== Nkx2-5 (Homeobox protein Nkx-2.5) in Mus musculus ==

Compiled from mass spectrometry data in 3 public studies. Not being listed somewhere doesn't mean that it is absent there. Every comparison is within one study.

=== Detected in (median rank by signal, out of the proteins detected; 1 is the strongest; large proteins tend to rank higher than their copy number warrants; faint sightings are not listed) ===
* cardiac outflow tract; no. 3800 of 6200 (1 study)

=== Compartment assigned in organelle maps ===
* cytoplasm (UniProt gives nucleus); liver

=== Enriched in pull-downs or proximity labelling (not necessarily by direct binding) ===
* astrocyte TurboID pull-down vs tdTomato control pull-down, both LPS-injected, in streptavidin pull-downs of biotinylated proteins from cortex of adult mice with astrocyte-specific AAV expression: quantified only in TurboID LPS (n=3)